**strn (Striatin), Danio rerio [A1L1U1]**

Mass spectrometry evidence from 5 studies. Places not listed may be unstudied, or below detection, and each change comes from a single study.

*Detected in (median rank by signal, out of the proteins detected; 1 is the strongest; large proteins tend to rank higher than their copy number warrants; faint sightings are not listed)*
* larval trunk; no. 1700 of 5700 (1 study)
* sperm; no. 2800 of 4700 (1 study)
* atrium; no. 3000 of 5300 (1 study)
* ventricle; no. 3000 of 5000 (1 study)
* PAC2 cells; no. 3400 of 6400 (1 study)
* embryo; no. 3900 of 7700 (1 study)